Aminoacylase-1 (Acy1) in Mus musculus (entries 1 to 167 of 335)

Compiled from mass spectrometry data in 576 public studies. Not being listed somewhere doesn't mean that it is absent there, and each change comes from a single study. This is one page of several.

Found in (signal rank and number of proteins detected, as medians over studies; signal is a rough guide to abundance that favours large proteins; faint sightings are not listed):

  jejunum; rank 400 of 4500 (4 studies, 230 to 1100)
  kidney; rank 440 of 4600 (28 studies, middle half 280 to 620)
  small intestine; rank 470 of 5200 (3 studies, 86 to 680)
  urine; rank 240 of 1300 (2 studies, 140 to 350)
  BV-2 cells; rank 530 of 6000 (5 studies, 400 to 870)
  N9 microglia; rank 550 of 6300 (1 study)
  kidney tubules; rank 610 of 6100 (2 studies, 590 to 620)
  BMA3.1A7 cells; rank 590 of 5500 (1 study)
  immortalized bone marrow-derived macrophages; rank 550 of 4800 (4 studies, 360 to 1400)
  AML cells; rank 630 of 5600 (1 study)
  distal colon; rank 710 of 6000 (1 study)
  intestine; rank 750 of 6000 (4 studies, 230 to 1200)
  sublingual gland; rank 600 of 3900 (1 study)
  intestinal juice; rank 190 of 360 (1 study)
  immortalized macrophages; rank 580 of 3400 (2 studies, 440 to 710)
  bone marrow inflammatory monocytes; rank 810 of 6700 (1 study)
  CGR8 cells; rank 840 of 6000 (1 study)
  Paneth cells; rank 760 of 4600 (1 study)
  Paneth cells (Mus musculus with Salmonella enterica); rank 770 of 4600 (1 study)
  IMG microglial cells; rank 1000 of 7700 (2 studies)
  proximal colon; rank 930 of 5900 (1 study)
  pancreas; rank 1000 of 7000 (3 studies, 880 to 1600)
  J774A.1 cells; rank 990 of 5900 (1 study)
  liver; rank 920 of 4800 (91 studies, middle half 730 to 1100)
  neuroblastoma tumor; rank 1200 of 8200 (2 studies, 1000 to 1500)
  spermatogonia; rank 1100 of 5900 (2 studies, 940 to 1200)
  lens fiber cells; rank 670 of 2300 (1 study)
  stomach; rank 1200 of 7700 (3 studies, 1200 to 2000)
  midbrain; rank 1100 of 5100 (1 study)
  large intestine; rank 1300 of 7300 (1 study)
  primary myoblasts; rank 1200 of 6000 (1 study)
  LM3 cells; rank 1200 of 5800 (1 study)
  submandibular gland; rank 1000 of 3900 (1 study)
  blood progenitor cells; rank 1500 of 8300 (1 study)
  ileum; rank 670 of 1600 (3 studies, 590 to 1000)
  primary hepatocytes; rank 1200 of 4900 (2 studies, 840 to 1500)
  Ba/F3 cells; rank 1200 of 4900 (3 studies, 900 to 1800)
  heart infarct border zone; rank 960 of 2900 (1 study)
  spermatocytes; rank 1500 of 7000 (1 study)
  peritoneal macrophages; rank 1500 of 6800 (1 study)
  kidney cortex; rank 760 of 1700 (1 study)
  ileum (Mus musculus with Schistosoma mansoni); rank 610 of 1100 (1 study)
  soleus muscle; rank 1300 of 4500 (6 studies, 390 to 2000)
  neocortex; rank 1400 of 5100 (1 study)
  intestinal organoids; rank 1300 of 4600 (3 studies, 1100 to 2300)
  pluripotent stem cells; rank 1600 of 7000 (1 study)
  thalamus; rank 1900 of 8800 (1 study)
  cardiomyocytes; rank 1500 of 5800 (2 studies, 1200 to 1800)
  diaphragm; rank 1600 of 6100 (1 study)
  rectus femoris muscle; rank 1100 of 2700 (1 study)
  hepatocytes; rank 1500 of 5300 (4 studies, 700 to 3300)
  osteoclasts; rank 1200 of 3400 (1 study)
  cortical astrocytes; rank 1700 of 6500 (1 study)
  embryo head; rank 1800 of 7400 (1 study)
  neural retina; rank 1700 of 6200 (2 studies, 1500 to 1900)
  forebrain; rank 1900 of 7600 (1 study)
  cecum; rank 1400 of 4200 (1 study)
  left atrium; rank 1600 of 5500 (1 study)
  nucleus accumbens; rank 1600 of 5400 (1 study)
  right atrium; rank 1600 of 5500 (1 study)
  reprogrammed hepatocytes; rank 1300 of 3800 (1 study)
  anterior presomitic mesoderm; rank 1900 of 7500 (1 study)
  posterior presomitic mesoderm; rank 1900 of 7400 (1 study)
  spinal cord; rank 1300 of 3400 (4 studies, 1200 to 1600)
  somites; rank 1900 of 7500 (1 study)
  microglia; rank 1800 of 6100 (8 studies, middle half 1600 to 2100)
  cerebrospinal fluid; rank 1200 of 2800 (1 study)
  activated B cells; rank 2000 of 7800 (2 studies, 1700 to 2400)
  striatum; rank 1700 of 5400 (6 studies, 860 to 2300)
  blood plasma; rank 950 of 1700 (2 studies, 670 to 1200)
  mammary xenograft tumor (Homo sapiens with Mus musculus); rank 2100 of 8100 (1 study)
  colonic mucus; rank 920 of 1500 (1 study)
  sciatic nerve; rank 1900 of 6400 (5 studies, 1700 to 2800)
  LLC cells; rank 1800 of 5500 (1 study)
  heart; rank 1600 of 4300 (24 studies, middle half 1400 to 2000)
  pancreatic cancer cells; rank 2000 of 7100 (1 study)
  embryonic stem cells; rank 1700 of 5000 (24 studies, middle half 1300 to 2200)
  C2C12 cells; rank 1900 of 6100 (2 studies, 1700 to 2100)
  gonadal adipose tissue; rank 1900 of 6400 (1 study)
  peritoneal mast cells; rank 1700 of 4700 (1 study)
  quadriceps muscle; rank 1600 of 4200 (2 studies, 1200 to 2000)
  NSC-34 cells; rank 2000 of 6300 (1 study)
  right ventricle; rank 1800 of 4900 (3 studies, 1300 to 1900)
  GT1-7 cells; rank 1500 of 3700 (1 study)
  kidney glomerulus; rank 2400 of 8800 (1 study)
  preCFU-E bone marrow progenitors; rank 1700 of 4400 (1 study)
  neural progenitor cells; rank 1700 of 4600 (2 studies, 1600 to 1900)
  peritoneal exudate cells; rank 1800 of 4700 (1 study)
  skin; rank 1900 of 5400 (2 studies, 1200 to 2600)
  muscle-tendon junction; rank 1500 of 3400 (1 study)
  B cells; rank 2100 of 6800 (2 studies, 2100 to 2200)
  ventral tegmental area; rank 1500 of 3200 (1 study)
  tendon; rank 1600 of 3600 (1 study)
  hematopoietic progenitor cells; rank 2100 of 6600 (1 study)
  heart left ventricle; rank 1700 of 4200 (1 study)
  small intestine epithelium; rank 1700 of 4200 (2 studies, 1200 to 2200)
  alveolar macrophages; rank 1700 of 4000 (1 study)
  pancreatic epithelial cells; rank 1900 of 5400 (1 study)
  Hoxb8-FL cells; rank 1300 of 2600 (1 study)
  aortic root; rank 1300 of 2400 (1 study)
  skin fibroblasts; rank 1900 of 5400 (1 study)
  retinal progenitor cells; rank 1800 of 4700 (1 study)
  Th2 cells; rank 2200 of 7200 (2 studies, 2100 to 2400)
  glomeruli; rank 2600 of 9700 (1 study)
  colon epithelial cells; rank 2200 of 6800 (3 studies, 1200 to 2900)
  left ventricle; rank 1900 of 4800 (5 studies, 1100 to 2000)
  testis; rank 2200 of 6600 (6 studies, 2000 to 3900)
  brain; rank 2000 of 5800 (33 studies, middle half 1500 to 2500)
  cerebellum; rank 2000 of 5500 (7 studies, 1400 to 2600)
  fetal liver HSPCs; rank 1600 of 3800 (1 study)
  morula; rank 1800 of 4300 (2 studies, 1100 to 2400)
  ML-1 cells; rank 2200 of 7000 (1 study)
  colon; rank 1600 of 3700 (10 studies, middle half 1500 to 1800)
  colon (Mus musculus with Citrobacter rodentium); rank 1900 of 4700 (1 study)
  bEnd.3 cells; rank 2000 of 5300 (2 studies, 1900 to 2100)
  muscle; rank 1600 of 3500 (1 study)
  corpus callosum; rank 1900 of 5100 (2 studies, 1500 to 2400)
  frontal cortex; rank 1800 of 4200 (1 study)
  astrocytes; rank 2300 of 6800 (2 studies, 420 to 4100)
  marginal zone B cells; rank 1900 of 4900 (1 study)
  splenic marginal zone B cells; rank 1900 of 4900 (1 study)
  gastrocnemius muscle; rank 1700 of 3800 (4 studies, 1300 to 1800)
  mammary tumor cells; rank 1500 of 2800 (2 studies, 1300 to 1600)
  triceps brachii muscle; rank 1200 of 2000 (1 study)
  retina; rank 1900 of 4500 (10 studies, middle half 1400 to 2100)
  leukemia stem cells; rank 2200 of 6100 (2 studies, 1600 to 2900)
  embryonic cerebral cortex; rank 2300 of 6200 (2 studies, 1900 to 2700)
  lung adenocarcinoma cells; rank 2200 of 5500 (1 study)
  RAW264.7 cells; rank 2100 of 5100 (4 studies, 1100 to 2300)
  embryonic fibroblasts; rank 2300 of 6400 (19 studies, middle half 1800 to 3100)
  spleen B cells; rank 2200 of 5900 (2 studies, 1900 to 2600)
  cortical cultures; rank 1900 of 4200 (1 study)
  3T3-L1 adipocytes; rank 1600 of 3000 (1 study)
  hypothalamus; rank 2300 of 6200 (6 studies, 1500 to 3900)
  renal proximal tubule cells; rank 1300 of 2000 (1 study)
  natural killer cells; rank 2000 of 4600 (1 study)
  Hoxb8 progenitor cells; rank 2100 of 4800 (1 study)
  bone marrow; rank 2600 of 7600 (2 studies, 1900 to 3300)
  cerebral cortex; rank 2300 of 5600 (12 studies, middle half 1600 to 2800)
  reticulocytes; rank 1300 of 2000 (1 study)
  skeletal muscle; rank 1800 of 3700 (10 studies, middle half 1400 to 2200)
  intestinal epithelial cells; rank 2600 of 7300 (1 study)
  oocytes; rank 1800 of 3700 (3 studies, 1500 to 2100)
  mini-oocytes; rank 2400 of 6000 (1 study)
  preMegE bone marrow progenitors; rank 2000 of 4200 (1 study)
  CLU177 cells; rank 2000 of 4100 (1 study)
  adipose tissue; rank 2500 of 6500 (1 study)
  gastruloids; rank 2200 of 5000 (1 study)
  prefrontal cortex; rank 2400 of 6200 (3 studies, 1700 to 2800)
  activated CD4+ T cells; rank 2100 of 4600 (2 studies)
  AML12 cells; rank 2400 of 5800 (2 studies, 2200 to 2600)
  sperm; rank 2100 of 4600 (2 studies, 1900 to 2300)
  glomerulus; rank 2000 of 4200 (5 studies, 1500 to 2500)
  ovary; rank 2600 of 6900 (2 studies, 2300 to 3000)
  MH22a cells; rank 2500 of 6300 (1 study)
  embryo; rank 2400 of 5700 (1 study)
  lens; rank 1800 of 3100 (2 studies, 1600 to 1900)
  Th17 cells; rank 2200 of 4600 (2 studies, 2100 to 2300)
  neural stem cells; rank 2100 of 4000 (3 studies, 1400 to 2300)
  CD4+ T cells; rank 2800 of 7100 (7 studies, 1700 to 4600)
  paw skin; rank 2800 of 6900 (2 studies, 2400 to 3100)
  cortical cultures (Mus musculus with Human alphaherpesvirus 1); rank 2100 of 4100 (1 study)
  hematopoietic stem cells; rank 2400 of 5100 (2 studies, 1000 to 3700)
  spleen; rank 2800 of 7000 (10 studies, middle half 2500 to 3100)
  muscle stem cells; rank 2600 of 5900 (2 studies, 2300 to 2800)
  lung neutrophils; rank 2100 of 3800 (1 study)
  cortex; rank 2500 of 5400 (2 studies, 2200 to 2800)